**Homo sapiens NOS3, Nitric oxide synthase 3**

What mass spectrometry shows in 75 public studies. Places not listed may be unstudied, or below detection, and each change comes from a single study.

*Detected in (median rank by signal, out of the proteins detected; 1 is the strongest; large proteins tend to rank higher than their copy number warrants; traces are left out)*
• EA.hy926 cells	no. 350 of 7900 (2 studies, 280 to 420)
• umbilical vein endothelial cells	no. 760 of 5900 (3 studies, 440 to 1200)
• lung endothelial cells	no. 990 of 8500 (1 study)
• thoracic aorta	no. 880 of 6800 (1 study)
• kidney endothelial cells	no. 1000 of 8500 (1 study)
• liver sinusoidal endothelial cells	no. 930 of 6800 (1 study)
• cardiac endothelial cells	no. 1100 of 8400 (1 study)
• aortic endothelial cells	no. 960 of 6100 (2 studies, 740 to 1200)
• brain endothelial cells	no. 1100 of 8500 (1 study)
• placental villi	no. 800 of 3200 (1 study)
• endothelial colony forming cells	no. 1300 of 8300 (1 study)
• placental villi (Homo sapiens with Zika virus)	no. 840 of 3200 (1 study)
• liver endothelial cells	no. 1400 of 8400 (1 study)
• HUVEC	no. 1300 of 6500 (5 studies, 670 to 5300)
• endothelial cells	no. 1100 of 4300 (1 study)
• metastatic pancreatic ductal adenocarcinoma tumor	no. 1400 of 7000 (1 study)
• dermal microvascular endothelial cells	no. 1400 of 6500 (1 study)
• dermal lymphatic endothelial cells	no. 1300 of 4600 (1 study)
• lung microvascular endothelial cells	no. 1300 of 4600 (1 study)
• blood outgrowth endothelial cells	no. 1800 of 8300 (1 study)
• spleen	no. 1100 of 3200 (1 study)
• brain microvascular endothelial cells	no. 1700 of 6500 (2 studies, 810 to 2600)
• coronary artery endothelial cells	no. 1500 of 4700 (3 studies, 1100 to 2700)
• chorionic villi	no. 730 of 1100 (2 studies, 400 to 1100)
• lung	no. 2200 of 9800 (2 studies, 1300 to 3100)
• placenta barrier model	no. 2000 of 7000 (1 study)
• lentoid bodies	no. 2200 of 8700 (1 study)
• GP2d cells	no. 2000 of 6200 (1 study)
• kidney tubulointerstitium	no. 3100 of 6800 (1 study)
• ECRF24 cells	no. 2200 of 3300 (1 study)
• synovial membrane	no. 3400 of 7000 (1 study)
• head and neck squamous cell carcinoma tumor	no. 4000 of 9200 (1 study)
• skeletal muscle	no. 3100 of 5100 (1 study)
• kidney	no. 3000 of 4700 (2 studies, 1900 to 4100)
• kidney cortex	no. 3500 of 6200 (1 study)
• liver	no. 3500 of 6300 (4 studies, 1600 to 4300)
• myocardium	no. 3600 of 6000 (1 study)
• pancreatic neuroendocrine neoplasm	no. 3900 of 7000 (1 study)
• kidney tubules	no. 3400 of 5000 (1 study)
• adrenal gland	no. 4100 of 6900 (2 studies, 3800 to 4400)
• left ventricle	no. 4200 of 6700 (2 studies, 4000 to 4300)
• prostate cancer cells	no. 5100 of 9600 (1 study)
• HepG2 cells	no. 4500 of 7200 (3 studies, 1400 to 4600)
• colon organoids	no. 4700 of 7500 (1 study)
• H441 cells	no. 5000 of 7600 (1 study)
• colorectal tumor	no. 6500 of 10000 (1 study)

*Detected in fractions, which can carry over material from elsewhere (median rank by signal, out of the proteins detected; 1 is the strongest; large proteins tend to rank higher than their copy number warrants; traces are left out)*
• cerebral cortex, microvessels	no. 880 of 6100 (1 study)
• umbilical vein endothelial cells, mitochondria	no. 780 of 2900 (1 study)

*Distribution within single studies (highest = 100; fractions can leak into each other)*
• HBMEC/ciB cells plasma membrane 100, HBMEC/ciB cells crude membranes 58, hCMEC/D3 cells crude membranes 11, hCMEC/D3 cells plasma membrane 10
• NALL-1 cells 100, ALL-PO cells 84, 697 cells 60, A3 cells 58, down to ALL-SIL cells 15
• HUVEC 100, induced pluripotent stem cells 22, iPSC-derived endothelial cells 6

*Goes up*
• PRMT6 knockout vs wild type [human HepG2 cells]: 1.6x (n=3)
• induced hepatocytes vs iPSCs, both control [induced hepatocytes differentiated from human iPSCs in culture vs human induced pluripotent stem cells]: quantified only in iHep control (n=5)
• day 3 of neuronal differentiation vs undifferentiated iPSCs [human KOLF2.1J iPSCs differentiated into neurons in culture]: quantified only in day 3 (n=5)
• hepatocellular carcinoma vs intrahepatic cholangiocarcinoma on normal liver [fresh-frozen tumour tissue from patients with liver or bile duct cancers]: 10x (n=6)
• compound T (48 h) vs DMSO [human LNCaP cells]: quantified only in LNCaP T (n=3)
• doxycycline-induced EWSR1-FLI1 knockdown vs untreated [human MHH-ES-1 Ewing sarcoma cells with doxycycline-inducible EWSR1-FLI1 shRNA]: 1.8x (n=3)
• late-stage vs early-stage model [bioprinted 3D vascularized placenta barrier tissue models made from primary human trophoblasts and stroma cells]: 2.2x (n=3)
• laminar shear stress vs static [human umbilical vein endothelial cells (HUVEC) cultured under flow or static conditions]: 2.1x (n=4)
• laminar vs oscillatory shear stress [human umbilical vein endothelial cells (HUVEC) cultured under flow or static conditions]: 2.4x (n=4)
• reconditioning with whole blood vs decellularized [tissue-engineered human veins]: 1.3x (n=15)
• 100 mM ethanol for 48 h vs untreated [human VL-17A cells (HepG2 derivative overexpressing alcohol dehydrogenase and CYP2E1)]: 1.6x (n=5)

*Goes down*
• iPSC-derived endothelial cells (day 21) vs undifferentiated iPSCs [human iPSC-derived endothelial cells vs human induced pluripotent stem cells]: 3.8x (n=3)
• hepatocellular carcinoma tumor vs adjacent non-tumor tissue [liver tissue from patients with hepatocellular carcinoma]: 2x (n=124)
• squamous cell carcinoma vs adenocarcinoma [early-stage non-small cell lung cancer tumours]: 1.5x (n=32)

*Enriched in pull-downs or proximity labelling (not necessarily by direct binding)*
• BioID2-eNOS pull-down vs BioID2 alone [streptavidin pull-downs from human HEK cells expressing myc-BioID2 fusions, grown with 1 mM arginine and 10 µM biotin]: quantified only in eNOS (n=3)

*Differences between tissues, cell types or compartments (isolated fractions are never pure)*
• isolated cerebral vessels vs bulk cortical tissue [cortical brain tissue of healthy adult humans]: 8x higher (n=4)
• plasma membrane vs crude membrane in HBMEC/ciB cells [Homo sapiens HBMEC/ciB cells]: 1.7x higher (n=3)
• HBMEC/ciB vs hCMEC/D3 plasma membrane [Homo sapiens plasma membrane]: 10x higher (n=3)
• immortalized HCMEC/D3 cells vs primary HBMVEC [Homo sapiens]: 17x lower (n=3)
• HUVECs vs iPSCs [Homo sapiens]: 4.5x higher (n=3)

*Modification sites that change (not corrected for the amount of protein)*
• S114 phosphorylation (P29474): MRTX1257 (24 h) vs DMSO [human NCI-H358 lung cancer cells]: 1.3x higher (n=4)
• S56 phosphorylation (P29474): 10% serum (10 min) vs untreated [human HepG2 cells]: 2x lower (n=4)